Title: Cadherin-5 (Cdh5) in Rattus norvegicus [A0A0G2K0I6]

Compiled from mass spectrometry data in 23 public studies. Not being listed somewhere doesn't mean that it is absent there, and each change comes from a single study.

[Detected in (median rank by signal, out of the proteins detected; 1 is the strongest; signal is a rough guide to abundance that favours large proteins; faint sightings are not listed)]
• lung	no. 760 of 7600 (2 studies, 700 to 820)
• cerebrospinal fluid	no. 240 of 480 (1 study)
• heart left ventricle	no. 1200 of 3300 (4 studies, 55 to 1500)
• heart	no. 1700 of 4400 (5 studies, 1400 to 3100)
• primitive heart tube	no. 2200 of 7100 (1 study)
• left ventricle	no. 2000 of 5400 (1 study)
• glomerulus	no. 2200 of 6200 (1 study)
• right ventricle	no. 2100 of 5300 (1 study)
• right atrium	no. 2300 of 5700 (1 study)
• left atrium	no. 2300 of 5600 (1 study)
• neurointermediate lobe of pituitary	no. 2900 of 7400 (2 studies, 2400 to 3400)
• kidney tubules	no. 2800 of 5900 (1 study)
• skeletal muscle	no. 2400 of 3400 (1 study)
• cardiomyocytes	no. 2600 of 4000 (1 study)
• kidney	no. 3400 of 6500 (2 studies, 3300 to 3500)
• heart primordium	no. 3700 of 7200 (1 study)
• trigeminal ganglion	no. 3200 of 4800 (1 study)
• spinal cord	no. 4000 of 6700 (2 studies, 3800 to 4100)

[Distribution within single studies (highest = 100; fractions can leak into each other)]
• lung 100, skeletal muscle 20, kidney 14, testis 6

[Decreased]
• angiotumoroids of primary rat breast tumor cells co-cultured with adipose-derived microvascular fragments in low-attachment culture vs spheroids of rat adipose-derived microvascular fragments grown in low-attachment culture; angiotumoroid (tumor cells plus microvascular fragments) vs microvascular fragment spheroid: quantified only in MVF spheroid (n=4)

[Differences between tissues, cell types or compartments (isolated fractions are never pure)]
• Rattus norvegicus; lung vs kidney: 6.7-fold higher (n=4)